Title: Haloferax volcanii HVO_2029 (Lrp/AsnC family transcription regulator)

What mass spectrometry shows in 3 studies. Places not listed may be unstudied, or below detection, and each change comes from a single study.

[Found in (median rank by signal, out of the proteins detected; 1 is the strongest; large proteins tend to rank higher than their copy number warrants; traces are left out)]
cultured cells [no. 310 of 2100 (2 studies, 86 to 530)]

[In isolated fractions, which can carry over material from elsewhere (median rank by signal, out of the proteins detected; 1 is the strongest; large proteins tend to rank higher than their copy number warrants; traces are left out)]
cultured cells, soluble fraction [no. 66 of 2200 (1 study)]
cultured cells, membranes [no. 180 of 2200 (1 study)]